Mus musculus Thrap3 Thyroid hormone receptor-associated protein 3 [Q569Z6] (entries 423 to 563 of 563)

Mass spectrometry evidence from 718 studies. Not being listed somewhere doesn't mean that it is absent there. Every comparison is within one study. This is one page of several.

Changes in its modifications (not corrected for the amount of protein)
* S211 phosphorylation (UID47753): 1 Gy X-rays vs unirradiated, 0.5 h after irradiation, in Xrcc5 (Ku80) knockout cells [Xrcc5 (Ku80) knockout mouse IB10 embryonic stem cells]: 2.6× higher (n=4)
* S211 phosphorylation (Q569Z6): high KCl (56 mM, 5 min) vs low KCl (5.6 mM, 5 min) [cultured hippocampal neurons from mouse embryos (DIV21)]: 2.7× higher (n=4)
* S211 phosphorylation (Q569Z6): pilocarpine-induced status epilepticus vs mock treatment, both 4 h after, diazepam given to both [hippocampus of adult male C57BL/6N mice]: 1.6× lower (n=4)
* S211 phosphorylation (Q569Z6): day 3 vs day 1 after plating, wild-type Erk1 [mouse NIH3T3 cell clones stably expressing human Erk1]: 2.2× higher (n=3)
* S211 phosphorylation (Q569Z6): day 3 vs day 1 after plating, Erk1 R84H [mouse NIH3T3 cell clones stably expressing human Erk1]: 2.8× higher (n=3)
* S211 phosphorylation (Q569Z6): day 3 vs day 1 after plating, Erk1 R84S [mouse NIH3T3 cell clones stably expressing human Erk1]: 4.1× higher (n=3)
* S238 phosphorylation (Q569Z6): BCNU and auranofin (2 h) vs untreated, both stimulated with insulin [3T3-L1 adipocytes differentiated in culture from fibroblasts]: 1.7× higher (n=4)
* S238 phosphorylation (Q569Z6): insulin stimulation vs no insulin, both untreated [3T3-L1 adipocytes differentiated in culture from fibroblasts]: 2.7× higher (n=4)
* S238 phosphorylation (Q569Z6): insulin (100 nM, 10 min) vs no insulin, in control cells [mouse 3T3-L1 adipocytes differentiated in culture]: 3.1× higher (n=6)
* S238 phosphorylation (Q569Z6): insulin (100 nM, 10 min) vs no insulin, in dexamethasone-treated cells [mouse 3T3-L1 adipocytes differentiated in culture]: 3× higher (n=4)
* S238 phosphorylation (Q569Z6): insulin (100 nM, 10 min) vs no insulin, in MPQ-treated cells [mouse 3T3-L1 adipocytes differentiated in culture]: 2.9× higher (n=4)
* S238 phosphorylation (Q569Z6): insulin (100 nM, 10 min) vs no insulin, in antimycin A-treated cells [mouse 3T3-L1 adipocytes differentiated in culture]: 1.9× higher (n=4)
* S238 phosphorylation (Q569Z6): chronic insulin vs untreated, both insulin-stimulated [mouse 3T3-L1 adipocytes differentiated in culture]: 2.4× lower (n=4)
* S238 phosphorylation (Q569Z6): EPO vs untreated, wild-type JAK2 [mouse Ba/F3 pro-B cells expressing JAK2]: 2× higher (n=4)
* S238 phosphorylation (Q569Z6): ruxolitinib and EPO vs EPO alone, wild-type JAK2 [mouse Ba/F3 pro-B cells expressing JAK2]: 3.4× lower (n=4)
* S238 phosphorylation (Q569Z6): quizartinib (1.5 h) vs untreated [mouse Ba/F3 cells expressing FLT3-ITD with the insertion in the juxtamembrane domain]: 3.3× lower (n=4)
* S238 phosphorylation (Q569Z6): HBSS starvation (1 h) vs fed DMEM, in ULK1-re-expressing cells [ULK1/ULK2 double knockout mouse embryonic fibroblasts]: 2× lower (n=5)
* S238 phosphorylation (Q569Z6): 5 min of epiblast-like cell induction vs untreated [mouse embryonic stem cells (E14TG2a) differentiated towards epiblast-like cells]: 4.3× higher (n=4)
* S238 phosphorylation (Q569Z6): 30 min of epiblast-like cell induction vs untreated [mouse embryonic stem cells (E14TG2a) differentiated towards epiblast-like cells]: 4.1× higher (n=4)
* S238 phosphorylation (Q569Z6): norepinephrine (30 min) vs untreated [isolated pancreatic islets of mice]: 1.3× lower (n=3)
* S240 phosphorylation (Q569Z6): ruxolitinib and EPO vs EPO alone, wild-type JAK2 [mouse Ba/F3 pro-B cells expressing JAK2]: 1.9× lower (n=4)
* S240 phosphorylation (Q569Z6): quizartinib (1.5 h) vs untreated [mouse Ba/F3 cells expressing FLT3-ITD with the insertion in the juxtamembrane domain]: 1.8× lower (n=4)
* S240 phosphorylation (Q569Z6): BVD-523 vs no inhibitor, Erk1 R84S, day 3 [mouse NIH3T3 cell clones stably expressing human Erk1]: 2.2× higher (n=3)
* S243 phosphorylation (Q569Z6): chronic insulin vs untreated, both insulin-stimulated [mouse 3T3-L1 adipocytes differentiated in culture]: 1.8× higher (n=4)
* S243 phosphorylation (Q569Z6): antimycin A vs untreated, both insulin-stimulated [mouse 3T3-L1 adipocytes differentiated in culture]: 1.6× higher (n=4)
* S243 phosphorylation (Q569Z6): ruxolitinib and EPO vs EPO alone, wild-type JAK2 [mouse Ba/F3 pro-B cells expressing JAK2]: 1.8× lower (n=4)
* S248 phosphorylation (Q569Z6): chronic insulin vs untreated, both insulin-stimulated [mouse 3T3-L1 adipocytes differentiated in culture]: 1.5× higher (n=4)
* S248 phosphorylation (Q569Z6): antimycin A vs untreated, both insulin-stimulated [mouse 3T3-L1 adipocytes differentiated in culture]: 1.5× higher (n=4)
* S248 phosphorylation (Q569Z6): JAK2 V617F vs wild-type JAK2, both untreated [mouse Ba/F3 pro-B cells expressing JAK2]: 1.8× lower (n=4)
* S248 phosphorylation (Q569Z6): ruxolitinib and EPO vs EPO alone, wild-type JAK2 [mouse Ba/F3 pro-B cells expressing JAK2]: 1.7× lower (n=4)
* S248 phosphorylation (Q569Z6): hepatocyte-specific Lkb1 knockout vs wild type, refed state [liver of adult male mice refed for 4 h after an 18 h fast]: 4.3× higher (n=3)
* S248 phosphorylation (Q569Z6): day 3 vs day 1 after plating, wild-type Erk1 [mouse NIH3T3 cell clones stably expressing human Erk1]: 2.5× lower (n=3)
* S248 phosphorylation (Q569Z6): day 3 vs day 1 after plating, Erk1 R84H [mouse NIH3T3 cell clones stably expressing human Erk1]: 2× lower (n=3)
* S253 phosphorylation (Q569Z6): insulin stimulation vs no insulin, both untreated [3T3-L1 adipocytes differentiated in culture from fibroblasts]: 1.7× higher (n=4)
* S253 phosphorylation (Q569Z6): insulin (100 nM, 10 min) vs no insulin, in MPQ-treated cells [mouse 3T3-L1 adipocytes differentiated in culture]: 1.5× higher (n=4)
* S253 phosphorylation (Q569Z6): ruxolitinib and EPO vs EPO alone, wild-type JAK2 [mouse Ba/F3 pro-B cells expressing JAK2]: 1.6× lower (n=4)
* S253 phosphorylation (Q569Z6): etoposide (0.5 µM, 4 h) vs untreated [mouse embryonic stem cells grown in SILAC medium]: 1.5× lower (n=2)
* S253 phosphorylation (Q569Z6): 4OHT induction of cRAF-ErT2 (2 h) vs non-induced, both with DMSO [Erk1-knockout, Erk2-null mouse embryonic stem cells expressing analogue-sensitive Erk2 Q103A and inducible cRAF-ErT2]: 1.9× higher (n=3)
* S253 phosphorylation (Q569Z6): 1-NM-PP1 vs DMSO pretreatment, both with 4OHT induction [Erk1-knockout, Erk2-null mouse embryonic stem cells expressing analogue-sensitive Erk2 Q103A and inducible cRAF-ErT2]: 2× lower (n=3)
* S253 phosphorylation (Q569Z6): pilocarpine-induced status epilepticus vs mock treatment, both 4 h after, diazepam given to both [hippocampus of adult male C57BL/6N mice]: 1.5× higher (n=4)
* S253 phosphorylation (Q569Z6): hepatocyte-specific Lkb1 knockout vs wild type, refed state [liver of adult male mice refed for 4 h after an 18 h fast]: 4.3× higher (n=3)
* S253 phosphorylation (Q569Z6): day 3 vs day 1 after plating, wild-type Erk1 [mouse NIH3T3 cell clones stably expressing human Erk1]: 2.4× lower (n=3)
* S253 phosphorylation (Q569Z6): day 3 vs day 1 after plating, Erk1 R84H [mouse NIH3T3 cell clones stably expressing human Erk1]: 2× lower (n=3)
* S257 phosphorylation (Q569Z6): 4OHT induction of cRAF-ErT2 (2 h) vs non-induced, both with DMSO [Erk1-knockout, Erk2-null mouse embryonic stem cells expressing analogue-sensitive Erk2 Q103A and inducible cRAF-ErT2]: 1.7× higher (n=3)
* S257 phosphorylation (Q569Z6): 1-NM-PP1 vs DMSO pretreatment, both with 4OHT induction [Erk1-knockout, Erk2-null mouse embryonic stem cells expressing analogue-sensitive Erk2 Q103A and inducible cRAF-ErT2]: 1.5× lower (n=3)
* S264 phosphorylation (Q569Z6): chronic insulin vs untreated, both insulin-stimulated [mouse 3T3-L1 adipocytes differentiated in culture]: 1.7× higher (n=4)
* S264 phosphorylation (Q569Z6): dexamethasone vs untreated, both insulin-stimulated [mouse 3T3-L1 adipocytes differentiated in culture]: 1.8× higher (n=4)
* S264 phosphorylation (Q569Z6): antimycin A vs untreated, both insulin-stimulated [mouse 3T3-L1 adipocytes differentiated in culture]: 1.6× higher (n=4)
* S264 phosphorylation (Q569Z6): dexamethasone vs untreated, both unstimulated [mouse 3T3-L1 adipocytes differentiated in culture]: 1.8× higher (n=4)
* S268 phosphorylation (Q569Z6): dexamethasone vs untreated, both insulin-stimulated [mouse 3T3-L1 adipocytes differentiated in culture]: 2× higher (n=4)
* S268 phosphorylation (Q569Z6): antimycin A vs untreated, both insulin-stimulated [mouse 3T3-L1 adipocytes differentiated in culture]: 1.6× higher (n=4)
* S268 phosphorylation (Q569Z6): dexamethasone vs untreated, both unstimulated [mouse 3T3-L1 adipocytes differentiated in culture]: 1.9× higher (n=4)
* S268 phosphorylation (Q569Z6): Ybx1 shRNA knockdown vs non-targeting shRNA [mouse Ba/F3 pro-B cells expressing JAK2 V617F]: 1.7× higher (n=4)
* S268 phosphorylation (Q569Z6): day 3 vs day 1 after plating, Erk1 R84H [mouse NIH3T3 cell clones stably expressing human Erk1]: 3.3× lower (n=3)
* S315 phosphorylation (Q569Z6): Ybx1 shRNA knockdown vs non-targeting shRNA [mouse Ba/F3 pro-B cells expressing JAK2 V617F]: 2× higher (n=4)
* S320 phosphorylation (Q569Z6): chronic insulin vs untreated, both insulin-stimulated [mouse 3T3-L1 adipocytes differentiated in culture]: 1.6× higher (n=4)
* S320 phosphorylation (Q569Z6): Ybx1 shRNA knockdown vs non-targeting shRNA [mouse Ba/F3 pro-B cells expressing JAK2 V617F]: 1.6× higher (n=4)
* S320 phosphorylation (Q569Z6): 32 °C vs 37 °C, both in 350 mOsm/l medium [quiescent primary lung fibroblasts from mice, grown to confluence in culture]: 1.4× higher (n=2)
* S330 phosphorylation (Q569Z6): Ybx1 shRNA knockdown vs non-targeting shRNA [mouse Ba/F3 pro-B cells expressing JAK2 V617F]: 1.8× higher (n=4)
* S379 phosphorylation (Q569Z6): chronic insulin vs untreated, both insulin-stimulated [mouse 3T3-L1 adipocytes differentiated in culture]: 1.6× higher (n=4)
* S379 phosphorylation (Q569Z6): dexamethasone vs untreated, both insulin-stimulated [mouse 3T3-L1 adipocytes differentiated in culture]: 1.6× higher (n=4)
* S379 phosphorylation (Q569Z6): dexamethasone vs untreated, both unstimulated [mouse 3T3-L1 adipocytes differentiated in culture]: 1.6× higher (n=4)
* S379 phosphorylation (Q569Z6): 4OHT induction of cRAF-ErT2 (2 h) vs non-induced, both with DMSO [Erk1-knockout, Erk2-null mouse embryonic stem cells expressing analogue-sensitive Erk2 Q103A and inducible cRAF-ErT2]: 1.4× lower (n=3)
* S379 phosphorylation (Q569Z6): 450 mOsm/l medium vs 350 mOsm/l control, both at 37 °C [quiescent primary lung fibroblasts from mice, grown to confluence in culture]: 1.5× lower (n=2)
* S379 phosphorylation (Q569Z6): 32 °C vs 37 °C, both in 350 mOsm/l medium [quiescent primary lung fibroblasts from mice, grown to confluence in culture]: 1.5× lower (n=2)
* S405 phosphorylation (Q569Z6): Fgfr2 lacking exon 18 fused to Bicc1 vs full-length Fgfr2 fused to Bicc1 [mouse NMuMG mammary epithelial cells stably expressing the indicated construct]: 2.5× lower (n=3)
* S51 phosphorylation (Q569Z6): dexamethasone vs untreated, both insulin-stimulated [mouse 3T3-L1 adipocytes differentiated in culture]: 2.4× higher (n=4)
* S51 phosphorylation (Q569Z6): ruxolitinib and EPO vs EPO alone, wild-type JAK2 [mouse Ba/F3 pro-B cells expressing JAK2]: 2.2× higher (n=4)
* S51 phosphorylation (Q569Z6): Ybx1 shRNA knockdown vs non-targeting shRNA [mouse Ba/F3 pro-B cells expressing JAK2 V617F]: 1.8× higher (n=4)
* S51 phosphorylation (Q569Z6): 4OHT induction of cRAF-ErT2 (2 h) vs non-induced, both with DMSO [Erk1-knockout, Erk2-null mouse embryonic stem cells expressing analogue-sensitive Erk2 Q103A and inducible cRAF-ErT2]: 1.4× lower (n=3)
* S53 phosphorylation (Q569Z6): dexamethasone vs untreated, both insulin-stimulated [mouse 3T3-L1 adipocytes differentiated in culture]: 2.7× higher (n=4)
* S53 phosphorylation (Q569Z6): BVD-523 vs no inhibitor, Erk1 R84S, day 3 [mouse NIH3T3 cell clones stably expressing human Erk1]: 3.5× higher (n=3)
* S532 phosphorylation (Q569Z6): EPO vs untreated, wild-type JAK2 [mouse Ba/F3 pro-B cells expressing JAK2]: 1.8× lower (n=4)
* S539 phosphorylation (Q569Z6): TrkC D240A;D242A knock-in vs wild type [hippocampus of 4-week-old mice]: 1.5× higher (n=4)
* S55 phosphorylation (Q569Z6): chronic insulin vs untreated, both insulin-stimulated [mouse 3T3-L1 adipocytes differentiated in culture]: 2.5× higher (n=4)
* S55 phosphorylation (Q569Z6): dexamethasone vs untreated, both insulin-stimulated [mouse 3T3-L1 adipocytes differentiated in culture]: 2.3× higher (n=4)
* S55 phosphorylation (Q569Z6): TNF vs untreated, both insulin-stimulated [mouse 3T3-L1 adipocytes differentiated in culture]: 2.4× higher (n=4)
* S55 phosphorylation (Q569Z6): TNF vs untreated, both unstimulated [mouse 3T3-L1 adipocytes differentiated in culture]: 2.4× higher (n=4)
* S55 phosphorylation (Q569Z6): TrkC D240A;D242A knock-in vs wild type [cortex of 4-6 week-old mice]: 1.4× lower (n=4)
* S55 phosphorylation (Q569Z6): 4OHT induction of cRAF-ErT2 (2 h) vs non-induced, both with DMSO [Erk1-knockout, Erk2-null mouse embryonic stem cells expressing analogue-sensitive Erk2 Q103A and inducible cRAF-ErT2]: 1.5× lower (n=3)
* S55 phosphorylation (Q569Z6): day 3 vs day 1 after plating, Erk1 R84H [mouse NIH3T3 cell clones stably expressing human Erk1]: 5.2× higher (n=3)
* S55 phosphorylation (Q569Z6): BVD-523 vs no inhibitor, Erk1 R84S, day 3 [mouse NIH3T3 cell clones stably expressing human Erk1]: 3.1× higher (n=3)
* S556 phosphorylation (Q569Z6): high KCl (56 mM, 5 min) vs low KCl (5.6 mM, 5 min) [cultured hippocampal neurons from mouse embryos (DIV21)]: 1.8× higher (n=4)
* S556 phosphorylation (Q569Z6): pilocarpine-induced status epilepticus vs mock treatment, both 4 h after, diazepam given to both [hippocampus of adult male C57BL/6N mice]: 1.6× lower (n=4)
* S557 phosphorylation (Q569Z6): HBSS starvation (1 h) vs fed DMEM, in ULK1-re-expressing cells [ULK1/ULK2 double knockout mouse embryonic fibroblasts]: 2.2× higher (n=5)
* S559 phosphorylation (Q569Z6): pilocarpine-induced status epilepticus vs mock treatment, both 4 h after, diazepam given to both [hippocampus of adult male C57BL/6N mice]: 1.7× lower (n=4)
* S559 phosphorylation (Q569Z6): day 3 vs day 1 after plating, wild-type Erk1 [mouse NIH3T3 cell clones stably expressing human Erk1]: 2.2× higher (n=3)
* S572 phosphorylation (Q569Z6): dexamethasone vs untreated, both insulin-stimulated [mouse 3T3-L1 adipocytes differentiated in culture]: 2× higher (n=4)
* S572 phosphorylation (Q569Z6): dexamethasone vs untreated, both unstimulated [mouse 3T3-L1 adipocytes differentiated in culture]: 2× higher (n=4)
* S572 phosphorylation (Q569Z6): high KCl (56 mM, 5 min) vs low KCl (5.6 mM, 5 min) [cultured hippocampal neurons from mouse embryos (DIV21)]: 1.5× higher (n=4)
* S572 phosphorylation (Q569Z6): 450 mOsm/l medium vs 350 mOsm/l control, both at 37 °C [quiescent primary lung fibroblasts from mice, grown to confluence in culture]: 1.6× lower (n=2)
* S572 phosphorylation (Q569Z6): 32 °C vs 37 °C, both in 350 mOsm/l medium [quiescent primary lung fibroblasts from mice, grown to confluence in culture]: 1.3× lower (n=2)
* S572 phosphorylation (Q569Z6): BVD-523 vs no inhibitor, Erk1 R84S, day 3 [mouse NIH3T3 cell clones stably expressing human Erk1]: 2.3× lower (n=3)
* S619 phosphorylation (Q569Z6): 32 °C vs 37 °C, both in 350 mOsm/l medium [quiescent primary lung fibroblasts from mice, grown to confluence in culture]: 2× lower (n=2)
* S621 phosphorylation (Q569Z6): Fgfr2 lacking exon 18 overexpression vs GFP [mouse NMuMG mammary epithelial cells stably expressing the indicated construct]: 1.6× lower (n=4)
* S621 phosphorylation (Q569Z6): Fgfr2 lacking exon 18 vs full-length Fgfr2 [mouse NMuMG mammary epithelial cells stably expressing the indicated construct]: 1.7× lower (n=4)
* S669 phosphorylation (Q569Z6): JAK2 V617F vs wild-type JAK2, both untreated [mouse Ba/F3 pro-B cells expressing JAK2]: 5× lower (n=4)
* S669 phosphorylation (Q569Z6): hepatocyte Lkb1 knockout vs wild type, fasted [liver of adult male fasted mice with inducible hepatocyte-specific Lkb1 deletion or Cre-negative Lkb1 flox littermate controls]: quantified only in WT fasted (n=4)
* S679 phosphorylation (Q569Z6): chronic insulin vs untreated, both insulin-stimulated [mouse 3T3-L1 adipocytes differentiated in culture]: 1.5× higher (n=4)
* S679 phosphorylation (Q569Z6): JAK2 V617F vs wild-type JAK2, both untreated [mouse Ba/F3 pro-B cells expressing JAK2]: 1.8× lower (n=4)
* S679 phosphorylation (Q569Z6): N4 peptide-MHC-I tetramer (30 s) vs unstimulated [short-term expanded OT-I CD8+ T cells from mouse lymph nodes and spleens, cultured with anti-CD3/anti-CD28 and IL-2]: 3.9× higher (n=3)
* S679 phosphorylation (Q569Z6): ErbB2 knock-in with ERRα knockout vs wild type [hearts of 15-week-old male FVB mice]: 1.7× higher (n=5)
* S681 phosphorylation (Q569Z6): 9 µM SP600125 (24 h) vs vehicle [immortalised PER2::LUC mouse embryonic fibroblasts]: 16× higher (n=4)
* S695 phosphorylation (Q569Z6): insulin stimulation vs no insulin, both untreated [3T3-L1 adipocytes differentiated in culture from fibroblasts]: 2× higher (n=4)
* S695 phosphorylation (Q569Z6): insulin (100 nM, 10 min) vs no insulin, in control cells [mouse 3T3-L1 adipocytes differentiated in culture]: 1.9× higher (n=6)
* S695 phosphorylation (Q569Z6): dexamethasone vs untreated, both unstimulated [mouse 3T3-L1 adipocytes differentiated in culture]: 1.8× higher (n=4)
* S695 phosphorylation (Q569Z6): 4OHT induction of cRAF-ErT2 (2 h) vs non-induced, both with DMSO [Erk1-knockout, Erk2-null mouse embryonic stem cells expressing analogue-sensitive Erk2 Q103A and inducible cRAF-ErT2]: 1.5× higher (n=3)
* S695 phosphorylation (Q569Z6): pilocarpine-induced status epilepticus vs mock treatment, both 4 h after, diazepam given to both [hippocampus of adult male C57BL/6N mice]: 1.5× higher (n=4)
* S734 phosphorylation (Q569Z6): JAK2 V617F vs wild-type JAK2, both untreated [mouse Ba/F3 pro-B cells expressing JAK2]: quantified only in V617F untreated (n=4)
* S734 phosphorylation (Q569Z6): EPO vs untreated, wild-type JAK2 [mouse Ba/F3 pro-B cells expressing JAK2]: quantified only in WT EPO (n=4)
* S740 phosphorylation (Q569Z6): JAK2 V617F vs wild-type JAK2, both untreated [mouse Ba/F3 pro-B cells expressing JAK2]: quantified only in V617F untreated (n=4)
* S740 phosphorylation (Q569Z6): EPO vs untreated, wild-type JAK2 [mouse Ba/F3 pro-B cells expressing JAK2]: quantified only in WT EPO (n=4)
* S740 phosphorylation (Q569Z6): quizartinib (24 h) vs untreated [mouse Ba/F3 cells expressing FLT3-ITD with the insertion in the juxtamembrane domain]: 3.6× higher (n=4)
* S740+S743 phosphorylation (Q569Z6): TrkC D240A;D242A knock-in vs wild type [cortex of 4-6 week-old mice]: 1.5× lower (n=4)
* S743 phosphorylation (Q569Z6): dexamethasone vs untreated, both insulin-stimulated [mouse 3T3-L1 adipocytes differentiated in culture]: 580× lower (n=4)
* S743 phosphorylation (Q569Z6): quizartinib (24 h) vs untreated [mouse Ba/F3 cells expressing FLT3-ITD with the insertion in the juxtamembrane domain]: 3.6× higher (n=4)
* S743 phosphorylation (Q569Z6): norepinephrine (30 min) vs untreated [isolated pancreatic islets of mice]: 2× higher (n=3)
* S744 phosphorylation (Q569Z6): EPO vs untreated, wild-type JAK2 [mouse Ba/F3 pro-B cells expressing JAK2]: quantified only in WT EPO (n=4)
* S802 phosphorylation (Q569Z6): EPO vs untreated, wild-type JAK2 [mouse Ba/F3 pro-B cells expressing JAK2]: quantified only in WT EPO (n=4)
* S802 phosphorylation (Q569Z6): ruxolitinib and EPO vs EPO alone, wild-type JAK2 [mouse Ba/F3 pro-B cells expressing JAK2]: quantified only in WT EPO (n=4)
* S802 phosphorylation (UID47740): 1 Gy X-rays vs unirradiated, 4 h after irradiation, in Xrcc5 (Ku80) knockout cells [Xrcc5 (Ku80) knockout mouse IB10 embryonic stem cells]: 3.5× higher (n=4)
* S860 phosphorylation (Q569Z6): 9 µM SP600125 (24 h) vs vehicle [immortalised PER2::LUC mouse embryonic fibroblasts]: 3.1× lower (n=4)
* S860 phosphorylation (Q569Z6): high KCl (56 mM, 5 min) vs low KCl (5.6 mM, 5 min) [cultured hippocampal neurons from mouse embryos (DIV21)]: 2× higher (n=4)
* S860 phosphorylation (Q569Z6): 450 mOsm/l medium vs 350 mOsm/l control, both at 37 °C [quiescent primary lung fibroblasts from mice, grown to confluence in culture]: 2× lower (n=2)
* S860 phosphorylation (Q569Z6): 32 °C vs 37 °C, both in 350 mOsm/l medium [quiescent primary lung fibroblasts from mice, grown to confluence in culture]: 1.6× lower (n=2)
* S860 phosphorylation (Q569Z6): day 3 vs day 1 after plating, wild-type Erk1 [mouse NIH3T3 cell clones stably expressing human Erk1]: 2.4× higher (n=3)
* S860 phosphorylation (Q569Z6): day 3 vs day 1 after plating, Erk1 R84H [mouse NIH3T3 cell clones stably expressing human Erk1]: 2.5× higher (n=3)
* S860 phosphorylation (Q569Z6): day 3 vs day 1 after plating, Erk1 R84S [mouse NIH3T3 cell clones stably expressing human Erk1]: 4.3× higher (n=3)
* S860 phosphorylation (Q569Z6): Fgfr2 lacking exon 18 fused to Bicc1 vs full-length Fgfr2 fused to Bicc1 [mouse NMuMG mammary epithelial cells stably expressing the indicated construct]: 1.7× higher (n=3)
* S913 phosphorylation (Q569Z6): insulin (100 nM, 10 min) vs no insulin, in control cells [mouse 3T3-L1 adipocytes differentiated in culture]: 5× higher (n=6)
* S913 phosphorylation (Q569Z6): pilocarpine-induced status epilepticus vs mock treatment, both 24 h after, diazepam given to both [hippocampus of adult male C57BL/6N mice]: 1.4× lower (n=4)
* S915 phosphorylation (Q569Z6): insulin (100 nM, 10 min) vs no insulin, in control cells [mouse 3T3-L1 adipocytes differentiated in culture]: 5× higher (n=6)
* S915 phosphorylation (Q569Z6): dexamethasone vs untreated, both insulin-stimulated [mouse 3T3-L1 adipocytes differentiated in culture]: 1.8× higher (n=4)
* S935 phosphorylation (Q569Z6): EPO vs untreated, wild-type JAK2 [mouse Ba/F3 pro-B cells expressing JAK2]: 2× higher (n=4)
* S935 phosphorylation (Q569Z6): Ybx1 shRNA knockdown vs non-targeting shRNA [mouse Ba/F3 pro-B cells expressing JAK2 V617F]: 1.8× higher (n=4)
* T354 phosphorylation (Q569Z6): high KCl (56 mM, 5 min) vs low KCl (5.6 mM, 5 min) [cultured hippocampal neurons from mouse embryos (DIV21)]: 2.3× higher (n=4)
* T354 phosphorylation (Q569Z6): pilocarpine-induced status epilepticus vs mock treatment, both 4 h after, diazepam given to both [hippocampus of adult male C57BL/6N mice]: 1.9× lower (n=4)
* T561 phosphorylation (Q569Z6): pilocarpine-induced status epilepticus vs mock treatment, both 4 h after, diazepam given to both [hippocampus of adult male C57BL/6N mice]: 1.6× lower (n=4)
* T870 phosphorylation (Q569Z6): day 3 vs day 1 after plating, wild-type Erk1 [mouse NIH3T3 cell clones stably expressing human Erk1]: 3.7× lower (n=3)
* Y293 phosphorylation (Q569Z6): dexamethasone vs untreated, both unstimulated [mouse 3T3-L1 adipocytes differentiated in culture]: 4.2× higher (n=4)
* Y54 phosphorylation (Q569Z6): dexamethasone vs untreated, both insulin-stimulated [mouse 3T3-L1 adipocytes differentiated in culture]: 2.4× higher (n=4)